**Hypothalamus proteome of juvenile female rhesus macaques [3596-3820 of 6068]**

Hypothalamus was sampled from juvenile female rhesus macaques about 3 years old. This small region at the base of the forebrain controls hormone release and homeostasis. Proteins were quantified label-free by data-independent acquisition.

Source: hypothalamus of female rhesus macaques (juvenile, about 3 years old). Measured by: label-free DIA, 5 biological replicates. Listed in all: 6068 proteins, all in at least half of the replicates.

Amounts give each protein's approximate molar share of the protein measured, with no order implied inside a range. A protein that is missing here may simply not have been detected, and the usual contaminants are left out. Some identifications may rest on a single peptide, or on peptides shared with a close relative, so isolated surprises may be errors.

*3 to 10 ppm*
- A0A1D5Q0I4
- A0A1D5Q0P9
- A0A1D5Q2E5
- A0A1D5Q2M3
- A0A1D5Q4C8
- A0A1D5Q585
- A0A1D5Q602
- A0A1D5QAC7
- A0A1D5QC93
- A0A1D5QCP1
- A0A1D5QEX4
- A0A1D5QHR8
- A0A1D5QII0
- A0A1D5QIQ6
- A0A1D5QJZ0
- A0A1D5QKQ0
- A0A1D5QKY0
- A0A1D5QRM5
- A0A1D5QSN9
- A0A1D5QV99
- A0A1D5QVC3
- A0A1D5QWA3
- A0A1D5QY10
- A0A1D5R668
- A0A1D5R787
- A0A1D5R823
- A0A1D5R909
- A0A1D5R9R3
- A0A1D5RDG2
- A0A1D5RDJ1
- A0A1D5RE25
- A0A1D5RJM4
- A0A3B0ISZ0
- AARS2 Alanine--tRNA ligase
- ABCF1 ATP binding cassette subfamily F member 1
- ABHD14B Putative protein-lysine deacylase ABHD14B
- AGO3 Protein argonaute-3
- AKAP5 A-kinase anchoring protein 5
- ANP32B Acidic leucine-rich nuclear phosphoprotein 32 family member
- AP1S2 AP complex subunit sigma
- ARHGEF10 Rho guanine nucleotide exchange factor 10
- ATXN3 ubiquitinyl hydrolase 1
- ATXN7L3B Ataxin 7-like 3B
- BBS9 Bardet-Biedl syndrome 9
- BCAT2 Branched-chain-amino-acid aminotransferase
- BCLAF1 BCL2 associated transcription factor 1
- BPNT2 Golgi-resident adenosine 3',5'-bisphosphate 3'-phosphatase
- BZW2 eIF5-mimic protein 1
- C14H11orf54 Mediator complex subunit 17
- C1orf69 Putative transferase CAF17, mitochondrial
- C2CD2 C2 calcium dependent domain containing 2
- C2CD5 C2 domain-containing protein 5
- CACNA1A Voltage-dependent P/Q-type calcium channel subunit alpha
- CACNG8 Voltage-dependent calcium channel gamma-8 subunit
- CAMKK2 calcium/calmodulin-dependent protein kinase
- CAMSAP2 Calmodulin regulated spectrin associated protein family member 2
- CAPRIN2 Caprin-2
- CCDC43 Coiled-coil domain-containing protein 43
- CHMP4A Transmembrane 9 superfamily member 1
- COLEC12 Collectin-12
- COMMD7 COMM domain containing 7
- COMTD1 Catechol-O-methyltransferase domain containing 1
- COQ8A Atypical kinase COQ8A, mitochondrial
- CORO7 Coronin
- CRELD2 protein disulfide-isomerase
- CTTNBP2 Cortactin-binding protein 2
- CYB5R2 NADH-cytochrome b5 reductase
- DAPK1 Death-associated protein kinase 1
- DCC Netrin receptor DCC
- DOCK11 Dedicator of cytokinesis 11
- DPY30 Protein dpy-30 homolog
- DTNB Dystrobrevin
- ECSIT Evolutionarily conserved signaling intermediate in Toll pathway, mitochondrial
- EDC4 Enhancer of mRNA-decapping protein 4
- EDIL3 EGF-like repeat and discoidin I-like domain-containing protein 3
- EFEMP1 EGF-containing fibulin-like extracellular matrix protein 1
- EFHD1 EF-hand domain family member D1
- EGK_01275 Acyl-coenzyme A thioesterase THEM4
- EGK_04237 non-specific serine/threonine protein kinase
- EGK_04781 Tensin-1
- EGK_05805 NAD-dependent deacetylase sirtuin-3, mitochondrial
- EGK_06982 NLR family member X1
- EGK_08894 Beta-2-glycoprotein 1
- EGK_09583 Colon cancer-associated protein Mic1
- EGK_10094 Ferredoxin-2, mitochondrial
- EGK_10207 Paralemmin-3
- EGK_13158 Collagen alpha-1(VI) chain
- EGK_15403 Golgi-associated PDZ and coiled-coil motif-containing protein
- EGK_16541 Neurolysin, mitochondrial
- EGK_17297 Myotubularin-related protein 10
- EGK_17719 DnaJ-like protein subfamily A member 4
- EGK_18289 Protein farnesyltransferase subunit beta
- EGK_18863 Transforming acidic coiled-coil-containing protein C-terminal domain-containing protein
- EGK_18986 Aspartyl/asparaginyl beta-hydroxylase
- EGK_19347 Transformation-related gene 16 protein
- EGK_20470 Protein deacetylase HDAC6
- EIF3H Eukaryotic translation initiation factor 3 subunit H
- EIF5B Eukaryotic translation initiation factor 5B
- ELMO1 Engulfment and cell motility 1
- ELMO2 Engulfment and cell motility 2
- ELP1 Elongator complex protein 1
- ELP2 Elongator complex protein 2
- EMC3 ER membrane protein complex subunit 3
- EMC6 ER membrane protein complex subunit 6
- EPHB3 Ephrin type-B receptor 3
- ERGIC1 Endoplasmic reticulum-Golgi intermediate compartment protein
- ERO1A ERO1-like protein alpha
- F6VAQ6
- F6W422
- F6WK94
- F7A2P7 40-kDa huntingtin-associated protein
- F7C0H2
- F7CBS4
- F7CUI1
- FAM171A2 Family with sequence similarity 171 member A2
- FAM184A Family with sequence similarity 184 member A
- FARS2 phenylalanine--tRNA ligase
- FBLN1 Fibulin-1
- FRY FRY microtubule binding protein
- GALT Galactose-1-phosphate uridylyltransferase
- GAN Gigaxonin
- GBP1 Interferon-induced guanylate-binding protein 1
- GC Vitamin D-binding protein
- H9ENV5
- H9ER19
- HBS1L HBS1-like protein
- HCLS1 Hematopoietic lineage cell-specific protein
- HPX Hemopexin
- IQSEC3 IQ motif and SEC7 domain-containing protein 3
- ISG15 Ubiquitin-like protein ISG15
- ITM2B Integral membrane protein 2
- KCTD21 BTB/POZ domain-containing protein KCTD21
- LAMTOR4 Ragulator complex protein LAMTOR4
- LMAN1 Lectin, mannose binding 1
- LOC703365 Heterogeneous nuclear ribonucleoprotein H2
- LOC712324 COMM domain containing 4
- LOC714226 Uncharacterized protein
- LRRC4B Leucine rich repeat containing 4B
- LRRFIP1 LRR binding FLII interacting protein 1
- M6PR Cation-dependent mannose-6-phosphate receptor
- MAGOH Protein mago nashi homolog
- Mamu-B B protein
- MBD3 Cytochrome b-c1 complex subunit 10
- MCUR1 Mitochondrial calcium uniporter regulator 1
- MEF2B Myocyte enhancer factor 2B
- MOXD1 DBH-like monooxygenase protein 1
- MRE11 Double-strand break repair protein
- MRI1 Methylthioribose-1-phosphate isomerase
- MRPL20 Large ribosomal subunit protein bL20m
- MRPL24 Large ribosomal subunit protein uL24m
- MRPL28 Large ribosomal subunit protein bL28m
- MRPL40 Large ribosomal subunit protein mL40
- MRPS24 Upregulator of cell proliferation
- MTM1 Myotubularin
- MTMR9 Myotubularin-related protein 9
- MVK Mevalonate kinase
- MYO3B non-specific serine/threonine protein kinase
- MZT2B Mitotic spindle organizing protein 2B
- NAV1 Neuron navigator 1
- NDUFAF7 Protein arginine methyltransferase NDUFAF7
- NOP56 Nucleolar protein 56
- NPDC1 Neural proliferation, differentiation and control 1
- NTMT1 N-terminal Xaa-Pro-Lys N-methyltransferase 1
- NUDT16L1 Tudor-interacting repair regulator protein
- ORMDL1 ORM1-like protein
- PALMD Palmdelphin
- PCDH10 Protocadherin 10
- PCDH9 Protocadherin 9
- PDE10A Phosphodiesterase
- PDXDC1 Pyridoxal-dependent decarboxylase domain-containing protein 1
- PDZD8 PDZ domain-containing protein 8
- PLA2G6 85/88 kDa calcium-independent phospholipase A2
- PNKD Probable thioesterase PNKD
- PNPLA6 lysophospholipase
- PORCN Protein-serine O-palmitoleoyltransferase porcupine
- PPP1R12C Protein phosphatase 1 regulatory subunit 12C
- PRC1 Vacuolar protein sorting-associated protein 33B
- PRODH Proline dehydrogenase
- PTBP1 Polypyrimidine tract-binding protein 1
- PTPRS Receptor-type tyrosine-protein phosphatase S
- RAB30 Ras-related protein Rab-30
- RALGAPA1 Ral GTPase activating protein catalytic subunit alpha 1
- RAPGEF2 Rap guanine nucleotide exchange factor 2
- RCC1 Regulator of chromosome condensation
- RELL2 RELT like 2
- RFTN2 Raftlin family member 2
- RIC8A Synembryn
- RIMBP2 RIMS-binding protein 2
- SAP18 Histone deacetylase complex subunit SAP18
- SCRN2 Secernin-2
- SEC23IP SEC23-interacting protein
- SEC61G Protein transport protein Sec61 subunit gamma
- SERPING1 Plasma protease C1 inhibitor
- SERPINI1 Neuroserpin
- SF3A3 Splicing factor 3A subunit 3
- SH2D5 SH2 domain-containing protein 5
- SHROOM2 Shroom family member 2
- SLC38A1 Solute carrier family 38 member 1
- SLC7A1 High affinity cationic amino acid transporter 1
- SMDT1 Essential MCU regulator, mitochondrial
- SMU1 WD40 repeat-containing protein SMU1
- SNX17 Sorting nexin-17
- SPAST Spastin
- SRSF9 Serine/arginine-rich splicing factor 9
- STS Steroid sulfatase
- STX6 Syntaxin 6
- SYAP1 Synapse-associated protein 1
- TANC2 Tetratricopeptide repeat, ankyrin repeat and coiled-coil containing 2
- TBC1D10A TBC1 domain family member 10A
- TGM2 Protein-glutamine gamma-glutamyltransferase 2
- TMEM14B Transmembrane protein 14B
- TMOD3 Tropomodulin-3
- TPBG Trophoblast glycoprotein
- TRPV2 Transient receptor potential cation channel subfamily V member 2
- TXNDC5 Thioredoxin domain-containing protein 5
- UBE2R2 E2 ubiquitin-conjugating enzyme
- USE1 Vesicle transport protein USE1
- USP24 Ubiquitin carboxyl-terminal hydrolase 24
- VMP1 Vacuole membrane protein 1
- VPS11 Vacuolar protein sorting-associated protein 11 homolog
- VPS28 Vacuolar protein sorting-associated protein 28 homolog
- WARS2 Tryptophan--tRNA ligase, mitochondrial
- WDFY3 WD repeat and FYVE domain-containing protein 3
- WIPF1 WAS/WASL interacting protein family member 1
- ZC3H7B Zinc finger CCCH-type containing 7B